# Mus musculus Protein CASC3 (Casc3) [Q8K3W3]

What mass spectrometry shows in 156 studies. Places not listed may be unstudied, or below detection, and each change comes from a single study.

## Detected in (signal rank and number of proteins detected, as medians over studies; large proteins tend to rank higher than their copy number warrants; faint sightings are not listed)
- blood myeloid cells [#1200 of 6000 (1 study)]
- ovary [#1900 of 7900 (1 study)]
- aorta [#1500 of 4800 (1 study)]
- bone marrow inflammatory monocytes [#1900 of 6700 (1 study)]
- E0771 cells [#1900 of 6000 (1 study)]
- embryo head [#2200 of 7400 (1 study)]
- retina [#2200 of 6100 (2 studies, 930 to 3500)]
- induced regulatory T cells [#1800 of 3800 (1 study)]
- reticulocytes [#1500 of 2500 (1 study)]
- blastocyst [#2200 of 5200 (2 studies, 1900 to 2500)]
- lymph node T cells [#2600 of 7000 (1 study)]
- cancer-associated fibroblasts [#2300 of 5500 (1 study)]
- small cell lung cancer cells [#2400 of 5700 (1 study)]
- ML-1 cells [#2700 of 7000 (1 study)]
- MIN6 cells [#2900 of 8300 (1 study)]
- round spermatids [#2600 of 6100 (2 studies, 2100 to 3100)]
- MH22a cells [#2600 of 6300 (1 study)]
- neural stem cells [#2700 of 6200 (2 studies, 1700 to 3700)]
- pancreas [#3100 of 7900 (1 study)]
- BV-2 cells [#2800 of 6100 (2 studies, 1600 to 3900)]
- B cells [#3000 of 6800 (2 studies, 2800 to 3200)]
- glomeruli [#3600 of 9700 (1 study)]
- CD4+ T cells [#3100 of 7100 (6 studies, 2300 to 4400)]
- naive CD8+ T cells [#2400 of 4300 (1 study)]
- gonadal white adipocytes [#3400 of 7600 (1 study)]
- spermatogonia [#3300 of 7300 (1 study)]
- colon epithelium (Mus musculus with Citrobacter rodentium) [#3100 of 6300 (1 study)]
- pancreatic cancer cells [#3300 of 7100 (1 study)]
- cardiac outflow tract [#3100 of 6200 (1 study)]
- spermatocytes [#3300 of 7000 (1 study)]
- posterior presomitic mesoderm [#3400 of 7400 (1 study)]
- blood progenitor cells [#3600 of 8300 (1 study)]
- immortalized bone marrow-derived macrophages [#3000 of 5700 (2 studies, 2400 to 3700)]
- natural killer cells [#2700 of 4600 (1 study)]
- embryonic stem cells [#3100 of 5700 (13 studies, middle half 2700 to 3500)]
- testis [#3800 of 8500 (4 studies, 2300 to 5300)]
- Hepa 1-6 cells [#3700 of 7800 (1 study)]
- inhibitory forebrain neurons [#2600 of 3800 (1 study)]
- cerebral cortex [#3200 of 5700 (2 studies, 1900 to 4500)]
- BMA3.1A7 cells [#3200 of 5500 (1 study)]
- somites [#3700 of 7500 (1 study)]
- late 2-cell embryo [#3100 of 5200 (2 studies, 2900 to 3300)]
- liver sinusoidal endothelial cells [#3500 of 6500 (1 study)]
- CD8+ T cells [#3500 of 6800 (8 studies, middle half 3100 to 3900)]
- anterior presomitic mesoderm [#3700 of 7500 (1 study)]
- mIMCD-3 cells [#3100 of 5100 (2 studies)]
- spinal cord neural stem cells [#3200 of 5400 (1 study)]
- NIH-3T3 cells [#3600 of 6800 (2 studies, 3100 to 4100)]
- CLU177 cells [#2800 of 4100 (1 study)]
- late 1-cell embryo [#3200 of 5200 (2 studies)]
- naive CD4+ T cells [#3000 of 4500 (1 study)]
- forebrain [#3900 of 7600 (1 study)]
- primary myoblasts [#3500 of 6000 (1 study)]
- spleen [#4200 of 8600 (3 studies, 2800 to 4900)]
- activated CD4+ T cells [#3100 of 4600 (2 studies, 2900 to 3300)]
- colon [#4500 of 9400 (2 studies, 4100 to 4800)]
- liver [#3200 of 4800 (9 studies, middle half 2300 to 4100)]
- Paneth cells (Mus musculus with Salmonella enterica) [#3100 of 4600 (1 study)]
- activated splenocytes [#3300 of 5000 (1 study)]
- neuroblastoma tumor [#4200 of 8200 (2 studies, 3400 to 5100)]
- cortical neurons [#3900 of 7000 (2 studies, 3000 to 4800)]
- MII oocytes [#3400 of 5200 (2 studies, 3300 to 3500)]
- podocytes [#4100 of 7400 (1 study)]
- Th2 cells [#4000 of 7200 (2 studies)]
- Th17 cells [#3700 of 6000 (1 study)]
- bone marrow-derived macrophages [#4200 of 7800 (1 study)]
- muscle stem cells [#4000 of 6900 (1 study)]
- Ba/F3 cells [#3600 of 5700 (1 study)]
- cytotoxic T cells [#3800 of 6000 (1 study)]
- embryonic fibroblasts [#4000 of 6900 (12 studies, middle half 3300 to 4600)]
- gastruloids [#3700 of 5500 (1 study)]
- microglia [#4300 of 7400 (3 studies, 3700 to 6500)]
- activated B cells [#4500 of 7800 (2 studies, 3800 to 5200)]
- spinal cord macrophages [#4700 of 8400 (1 study)]
- RAW264.7 cells [#4000 of 6200 (1 study)]
- B16-F10 cells [#4500 of 7400 (1 study)]
- fibroblasts [#4700 of 7900 (1 study)]
- T cells [#4400 of 6800 (2 studies, 3900 to 4900)]
- IMG microglial cells [#4700 of 7700 (2 studies, 4300 to 5100)]
- Neuro-2a cells [#4600 of 7200 (2 studies, 4200 to 5100)]
- colon epithelial cells [#4700 of 7300 (2 studies, 4700 to 4800)]
- intestinal epithelial cells [#4800 of 7300 (1 study)]
- kidney [#5800 of 11000 (1 study)]
- mast cells [#4600 of 6600 (1 study)]
- C2C12 cells [#5000 of 7200 (1 study)]
- primary neurons [#5600 of 9200 (1 study)]
- brain [#5800 of 9700 (2 studies, 5300 to 6300)]
- striatum [#5600 of 8800 (1 study)]

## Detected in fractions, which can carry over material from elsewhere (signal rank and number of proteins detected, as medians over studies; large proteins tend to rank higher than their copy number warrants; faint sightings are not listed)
- pluripotent stem cells, chromatin [#1500 of 5600 (1 study)]

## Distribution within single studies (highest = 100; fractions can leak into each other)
- blastocyst 100, morula 79, 4-cell embryo 68, 8-cell embryo 52, down to MII oocytes 35
- fractions of neural stem cells: cytosol 100, whole 66, nucleus 29

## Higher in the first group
- anti-CD40 + IL-4 (40 h) vs naive [B cells purified from lymph nodes of adult C57BL/6 mice]: 2.2-fold (n=3)
- anti-IgM + anti-CD40 + IL-4 (40 h) vs naive [B cells purified from lymph nodes of adult C57BL/6 mice]: 1.5-fold (n=3)
- anti-IgM + IL-4 (40 h) vs naive [B cells purified from lymph nodes of adult C57BL/6 mice]: 2.4-fold (n=3)
- CMTR1 conditional knockout (Emx1-Cre) vs wild type [hippocampus of 10-week-old male mice]: 1.3-fold (n=4)
- wild-type Citrobacter rodentium infection vs uninfected [intestinal epithelial cells isolated from the colon of mice]: 2.1-fold (n=2)
- CDAHFD vs regular chow [liver of mice]: 1.9-fold (n=6)
- valinomycin vs vehicle [mouse NIH-3T3 fibroblasts]: quantified only in Valinomycin (n=3)
- postnatal day 5 vs day 2 [oocytes isolated from mouse ovaries]: 2.6-fold (n=6)
- Psmb7 knockout vs ROSA control knockout, both stimulated with LPS [RAW264.7-Dox-Cas9 mouse macrophage cells with Cas9 induced by doxycycline]: 2.2-fold (n=3)

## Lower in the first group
- 4 weeks vs 1 week of age [brain of C57BL/6J mice]: 2-fold (n=9)
- wild-type C. rodentium-attached cells (6 dpi) vs uninfected [EpCAM+ colonic epithelial cells sorted from distal colon of C57BL/6 mice]: 1.5-fold (n=3)
- CRM12 C. rodentium-attached cells (6 dpi) vs uninfected [EpCAM+ colonic epithelial cells sorted from distal colon of C57BL/6 mice]: 1.9-fold (n=3)
- C. rodentium-attached vs non-attached cells, CRM12 infection at 6 dpi [EpCAM+ colonic epithelial cells sorted from distal colon of C57BL/6 mice]: 1.3-fold (n=3)
- CYLD-deficient vs wild-type, day 3 of reprogramming [mouse embryonic fibroblasts and early iPSC colonies during reprogramming with Yamanaka factors]: 2.3-fold (n=3)
- CYLD-deficient vs wild-type, day 4 of reprogramming [mouse embryonic fibroblasts and early iPSC colonies during reprogramming with Yamanaka factors]: 2.1-fold (n=3)
- postnatal day 15 vs day 10 [oocytes isolated from mouse ovaries]: 3.1-fold (n=6)
- 24 h 2D culture of primary hepatocytes vs whole liver [primary hepatocytes isolated from liver of adult male C57BL/6NTac mice and 2D-cultured vs liver of adult male C57BL/6NTac mice]: 5.2-fold (n=8)

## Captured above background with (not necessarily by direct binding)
- anti-Menin pull-down vs control IgG pull-down [cerebral cortex of E18.5 mouse embryos]: 69-fold (n=2)
- FLAG-Eif4a2 isoform 1 pull-down vs empty FLAG vector [anti-FLAG pull-downs from Eif4a2-knockout mouse embryonic stem cells]: quantified only in Eif4a2 iso1 (n=3)
- FLAG-Eif4a2 PTC pull-down vs empty FLAG vector [anti-FLAG pull-downs from Eif4a2-knockout mouse embryonic stem cells]: quantified only in Eif4a2 PTC (n=3)
- UV-crosslinked vs non-crosslinked oligo-dT pull-down, hypoxia [oligo-dT pull-downs of mRNA-bound proteins from mouse mIMCD-3 cells]: quantified only in hypoxia crosslinked (n=3)
- wild-type SFPQ pull-down vs empty vector [co-immunoprecipitations from mouse N2A cells expressing HA-tagged human SFPQ variants or empty vector]: 4.5-fold (n=4)
- altSFPQ pull-down vs empty vector [co-immunoprecipitations from mouse N2A cells expressing HA-tagged human SFPQ variants or empty vector]: 4.7-fold (n=4)
- NLS-truncated SFPQ pull-down vs empty vector [co-immunoprecipitations from mouse N2A cells expressing HA-tagged human SFPQ variants or empty vector]: 4.5-fold (n=4)
- wild-type SFPQ pull-down vs empty vector, both under oxidative stress [co-immunoprecipitations from mouse N2A cells expressing HA-tagged human SFPQ variants or empty vector]: 3.1-fold (n=4); this study has 2 more such comparisons

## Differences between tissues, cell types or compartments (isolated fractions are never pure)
- kidney vs liver, ZT4 [Mus musculus nuclear extract]: 1.7-fold higher (n=3)
- nucleus vs whole cell input [mouse neural stem cells]: 2.2-fold lower (n=4)
- nucleus vs cytosol [mouse neural stem cells]: 3.5-fold lower (n=4)
- sorted mast cells vs total peritoneal exudate cells [Mus musculus]: 5.2-fold lower (n=6)

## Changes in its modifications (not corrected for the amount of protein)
- S115 phosphorylation (Q8K3W3): dexamethasone vs untreated, both insulin-stimulated [mouse 3T3-L1 adipocytes differentiated in culture]: 1.7-fold higher (n=4)
- S115 phosphorylation (Q8K3W3): antimycin A vs untreated, both insulin-stimulated [mouse 3T3-L1 adipocytes differentiated in culture]: 1.7-fold higher (n=4)
- S115 phosphorylation (Q8K3W3): pilocarpine-induced status epilepticus vs mock treatment, both 4 h after, diazepam given to both [hippocampus of adult male C57BL/6N mice]: 1.4-fold higher (n=4)
- S115 phosphorylation (Q8K3W3): pilocarpine-induced status epilepticus vs mock treatment, both 24 h after, diazepam given to both [hippocampus of adult male C57BL/6N mice]: 1.3-fold higher (n=4)
- S123 phosphorylation (Q8K3W3): EPO vs untreated, wild-type JAK2 [mouse Ba/F3 pro-B cells expressing JAK2]: 11-fold lower (n=4)
- S145 phosphorylation (Q8K3W3): chronic insulin vs untreated, both insulin-stimulated [mouse 3T3-L1 adipocytes differentiated in culture]: 1.9-fold higher (n=4)
- S145 phosphorylation (Q8K3W3): TNF vs untreated, both insulin-stimulated [mouse 3T3-L1 adipocytes differentiated in culture]: 1.5-fold higher (n=4)
- S145 phosphorylation (Q8K3W3): Ybx1 shRNA knockdown vs non-targeting shRNA [mouse Ba/F3 pro-B cells expressing JAK2 V617F]: 4-fold higher (n=4)
- S263 phosphorylation (Q8K3W3): chronic insulin vs untreated, both insulin-stimulated [mouse 3T3-L1 adipocytes differentiated in culture]: 1.9-fold higher (n=4)
- S263 phosphorylation (Q8K3W3): dexamethasone vs untreated, both unstimulated [mouse 3T3-L1 adipocytes differentiated in culture]: 1.7-fold higher (n=4)
- S263 phosphorylation (Q8K3W3): JAK2 V617F vs wild-type JAK2, both untreated [mouse Ba/F3 pro-B cells expressing JAK2]: 2-fold lower (n=4)
- S263 phosphorylation (Q8K3W3): Ybx1 shRNA knockdown vs non-targeting shRNA [mouse Ba/F3 pro-B cells expressing JAK2 V617F]: 8.3-fold lower (n=4)
- S34 phosphorylation (Q8K3W3): JAK2 V617F vs wild-type JAK2, both untreated [mouse Ba/F3 pro-B cells expressing JAK2]: quantified only in V617F untreated (n=4)
- S360 phosphorylation (Q8K3W3): chronic insulin vs untreated, both insulin-stimulated [mouse 3T3-L1 adipocytes differentiated in culture]: 1.7-fold higher (n=4)
- S44 phosphorylation (Q8K3W3): 32 °C vs 37 °C, both in 350 mOsm/l medium [quiescent primary lung fibroblasts from mice, grown to confluence in culture]: 1.5-fold higher (n=2)
- T354 phosphorylation (Q8K3W3): EPO vs untreated, wild-type JAK2 [mouse Ba/F3 pro-B cells expressing JAK2]: 2.4-fold lower (n=4)
- T354 phosphorylation (Q8K3W3): ruxolitinib and EPO vs EPO alone, wild-type JAK2 [mouse Ba/F3 pro-B cells expressing JAK2]: 2.5-fold higher (n=4)